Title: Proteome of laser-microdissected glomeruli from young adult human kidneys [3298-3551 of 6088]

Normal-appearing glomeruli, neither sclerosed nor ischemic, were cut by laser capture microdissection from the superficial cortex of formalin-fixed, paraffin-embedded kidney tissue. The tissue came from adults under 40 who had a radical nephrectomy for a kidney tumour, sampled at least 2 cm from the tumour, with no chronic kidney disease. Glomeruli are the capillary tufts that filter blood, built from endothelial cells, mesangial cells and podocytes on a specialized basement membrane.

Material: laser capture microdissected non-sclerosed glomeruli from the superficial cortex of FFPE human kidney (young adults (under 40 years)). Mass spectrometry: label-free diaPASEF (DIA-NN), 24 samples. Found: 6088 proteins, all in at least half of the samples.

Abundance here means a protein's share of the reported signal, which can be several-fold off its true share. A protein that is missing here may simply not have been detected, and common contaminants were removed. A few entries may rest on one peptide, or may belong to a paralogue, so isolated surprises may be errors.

3298. SRGAP1: 30 ppm
3299. ARFGAP1: 30 ppm
3300. PLBD2: 30 ppm
3301. NUDT4: 30 ppm
3302. MRPL50: 30 ppm
3303. RNF114: 30 ppm, found in 23 of 24
3304. ARHGEF10: 30 ppm
3305. EXOSC4: 30 ppm
3306. DIS3L2: 30 ppm
3307. MT-CO3: 30 ppm, found in 22 of 24
3308. SARS2: 30 ppm
3309. ARHGAP45: 30 ppm
3310. ATP6V1F: 30 ppm
3311. NT5DC2: 30 ppm, found in 23 of 24
3312. BCS1L: 30 ppm
3313. QSOX1: 30 ppm
3314. URM1: 30 ppm, found in 23 of 24
3315. MTCH1: 30 ppm
3316. EGFR: 30 ppm
3317. ATP13A1: 30 ppm
3318. RNF214: 30 ppm
3319. IWS1: 30 ppm
3320. PRG2: 30 ppm
3321. DENND10: 30 ppm
3322. MAP2K4: 30 ppm
3323. SYDE1: 29 ppm
3324. DYNLT3: 29 ppm
3325. FRMD8: 29 ppm
3326. CASP1: 29 ppm
3327. PDS5B: 29 ppm
3328. TMCC3: 29 ppm
3329. MRPS7: 29 ppm
3330. CHKB: 29 ppm
3331. KIAA2013: 29 ppm
3332. IRAK4: 29 ppm
3333. DOCK4: 29 ppm
3334. VPS13A: 29 ppm, found in 15 of 24
3335. PELO: 29 ppm
3336. IMPACT: 29 ppm
3337. TUBB1: 29 ppm, found in 22 of 24
3338. ADH7: 29 ppm, found in 20 of 24
3339. LYSMD2: 29 ppm
3340. BLOC1S5: 29 ppm
3341. H6PD: 29 ppm
3342. GIMAP8: 29 ppm
3343. KLC2: 29 ppm
3344. ACBD3: 29 ppm
3345. TMEM160: 29 ppm, found in 22 of 24
3346. MARK2: 29 ppm
3347. GIPC3: 29 ppm, found in 23 of 24
3348. PPP2R5D: 29 ppm
3349. PPP2R5E: 29 ppm
3350. PHF2: 29 ppm
3351. DIAPH1: 29 ppm
3352. UBE3C: 29 ppm
3353. RBFOX2: 29 ppm
3354. TAP1: 29 ppm
3355. IRAG1: 29 ppm
3356. PARD6B: 29 ppm
3357. SRP54: 29 ppm
3358. CUL2: 29 ppm
3359. CTBP2: 29 ppm
3360. PIN4: 29 ppm
3361. CHMP4C: 29 ppm, found in 23 of 24
3362. JCAD: 29 ppm, found in 23 of 24
3363. SKIC2: 29 ppm
3364. ADAR: 29 ppm
3365. SERPINB8: 29 ppm
3366. RHBDF1: 29 ppm
3367. PIK3C2A: 29 ppm
3368. GOPC: 29 ppm
3369. VWA8: 29 ppm
3370. RNASET2: 29 ppm
3371. TCOF1: 29 ppm
3372. CBL: 29 ppm
3373. ARFGEF2: 29 ppm
3374. MIX23: 29 ppm
3375. FBXO22: 29 ppm
3376. MFF: 29 ppm
3377. ARMCX2: 29 ppm
3378. CCDC50: 29 ppm
3379. YARS2: 29 ppm
3380. LACTB: 29 ppm
3381. ARHGAP29: 29 ppm
3382. TMEM128: 29 ppm, found in 23 of 24
3383. ARHGEF15: 29 ppm
3384. GTPBP1: 29 ppm
3385. ARHGEF18: 28 ppm
3386. SEPTIN4: 28 ppm, found in 23 of 24
3387. CDK6: 28 ppm
3388. PTGIS: 28 ppm, found in 20 of 24
3389. SPRYD7: 28 ppm
3390. FAM98A: 28 ppm
3391. PRPF40A: 28 ppm
3392. CLCN7: 28 ppm
3393. MRPL46: 28 ppm
3394. LBR: 28 ppm
3395. POGLUT3: 28 ppm
3396. CPSF1: 28 ppm
3397. LRRC40: 28 ppm
3398. USP6NL: 28 ppm
3399. CIAPIN1: 28 ppm
3400. CCZ1B: 28 ppm
3401. MIA2: 28 ppm
3402. AP3S2: 28 ppm
3403. NUDT16L1: 28 ppm
3404. PTPN9: 28 ppm
3405. SYNJ1: 28 ppm
3406. DIP2A: 28 ppm
3407. PLCL1: 28 ppm
3408. SLC25A46: 28 ppm
3409. ZDHHC6: 28 ppm, found in 23 of 24
3410. BLOC1S1: 28 ppm
3411. ELP1: 28 ppm
3412. YIPF3: 28 ppm, found in 23 of 24
3413. GFOD1: 28 ppm
3414. HDHD5: 28 ppm
3415. ITSN1: 28 ppm
3416. MOB4: 28 ppm
3417. TCEAL4: 28 ppm, found in 20 of 24
3418. PROCR: 28 ppm
3419. B3GAT3: 28 ppm
3420. RAB23: 28 ppm
3421. METTL26: 28 ppm
3422. NBN: 28 ppm
3423. CNPY4: 28 ppm
3424. TMTC3: 28 ppm
3425. MRPS2: 28 ppm, found in 23 of 24
3426. ELMOD2: 28 ppm
3427. MANF: 28 ppm
3428. RALBP1: 28 ppm
3429. MRPS16: 28 ppm, found in 22 of 24
3430. PTDSS2: 28 ppm
3431. DIAPH2: 28 ppm
3432. CRTAP: 28 ppm
3433. PTPN6: 28 ppm
3434. MT-ND4: 28 ppm, found in 20 of 24
3435. INPPL1: 28 ppm
3436. PDP1: 28 ppm, found in 23 of 24
3437. UBE4A: 28 ppm
3438. BCKDK: 28 ppm
3439. RMDN1: 28 ppm, found in 23 of 24
3440. NUP133: 28 ppm
3441. NCEH1: 28 ppm
3442. CADM4: 28 ppm
3443. FYTTD1: 28 ppm
3444. NRBP1: 28 ppm
3445. VCPIP1: 28 ppm
3446. RELCH: 28 ppm
3447. ARHGAP25: 28 ppm
3448. DCAF8: 28 ppm
3449. AHSP: 28 ppm
3450. PIEZO1: 28 ppm
3451. CC2D1B: 28 ppm
3452. ELP3: 28 ppm
3453. EIF2AK2: 28 ppm
3454. SNX30: 28 ppm
3455. FPGT: 28 ppm
3456. CC2D1A: 28 ppm
3457. TRMT112: 28 ppm
3458. SMARCB1: 28 ppm
3459. SSBP2: 28 ppm, found in 20 of 24
3460. RBMXL1: 27 ppm
3461. ABCB1: 27 ppm, found in 23 of 24
3462. SUMF2: 27 ppm
3463. GTF2A2: 27 ppm
3464. GLTP: 27 ppm
3465. IGHV3-13: 27 ppm, found in 23 of 24
3466. ATRN: 27 ppm
3467. OTUD6B: 27 ppm
3468. MX1: 27 ppm
3469. NEU1: 27 ppm
3470. GSDMA: 27 ppm, found in 22 of 24
3471. ATPAF2: 27 ppm
3472. XPOT: 27 ppm
3473. ITPRIP: 27 ppm
3474. STRN4: 27 ppm
3475. MEAF6: 27 ppm
3476. FCHO2: 27 ppm
3477. ITGAM: 27 ppm
3478. FGD5: 27 ppm
3479. APOOL: 27 ppm
3480. NAT10: 27 ppm
3481. NUP54: 27 ppm
3482. DNAJB6: 27 ppm
3483. ABCB8: 27 ppm
3484. COX7C: 27 ppm, found in 22 of 24
3485. FKBP15: 27 ppm
3486. YY1: 27 ppm
3487. PTPN7: 27 ppm
3488. TIMM8A: 27 ppm
3489. NEXN: 27 ppm
3490. HDAC7: 27 ppm, found in 22 of 24
3491. ATXN3: 27 ppm
3492. CDC73: 27 ppm
3493. ACSF3: 27 ppm
3494. PIK3C3: 27 ppm
3495. C1orf167: 27 ppm, found in 19 of 24
3496. RETN: 27 ppm, found in 23 of 24
3497. PTPN13: 27 ppm
3498. GUCY1B1: 27 ppm, found in 23 of 24
3499. NUBP2: 27 ppm
3500. ATXN2: 27 ppm
3501. SLMAP: 27 ppm
3502. THOC2: 27 ppm
3503. PRKCI: 27 ppm
3504. STX17: 27 ppm
3505. BPNT2: 27 ppm
3506. SCAMP1: 27 ppm
3507. MAN2B1: 27 ppm
3508. BNIP1: 27 ppm
3509. CAD: 27 ppm
3510. PHIP: 27 ppm
3511. CDKN2C: 27 ppm
3512. SPTBN2: 27 ppm
3513. GLDC: 27 ppm, found in 21 of 24
3514. PRPF4: 27 ppm
3515. FHIT: 27 ppm
3516. LCLAT1: 27 ppm
3517. TAPT1: 27 ppm, found in 23 of 24
3518. CMTM4: 27 ppm
3519. CIAO2B: 27 ppm
3520. NCBP2: 27 ppm, found in 23 of 24
3521. MMS19: 27 ppm
3522. CCNY: 27 ppm
3523. AOX1: 27 ppm
3524. MRPL19: 27 ppm
3525. STK38: 27 ppm
3526. SASH1: 27 ppm
3527. RRM2B: 27 ppm
3528. SUGCT: 27 ppm, found in 20 of 24
3529. PTPN1: 27 ppm
3530. CLUH: 27 ppm
3531. TRIM22: 27 ppm
3532. C2CD5: 27 ppm
3533. FARP2: 27 ppm
3534. THOP1: 27 ppm
3535. ERAP2: 27 ppm, found in 16 of 24
3536. MBD2: 27 ppm
3537. SPG21: 27 ppm
3538. HLA-DQB1: 27 ppm, found in 23 of 24
3539. MAPKAPK2: 26 ppm
3540. SLC36A2: 26 ppm, found in 23 of 24
3541. ANO10: 26 ppm
3542. PQBP1: 26 ppm
3543. HPR: 26 ppm, found in 23 of 24
3544. SART1: 26 ppm
3545. RNASE1: 26 ppm, found in 23 of 24
3546. TBC1D22A: 26 ppm
3547. SCYL1: 26 ppm
3548. L2HGDH: 26 ppm
3549. SPOCK2: 26 ppm, found in 23 of 24
3550. CMTR1: 26 ppm, found in 23 of 24
3551. SHROOM4: 26 ppm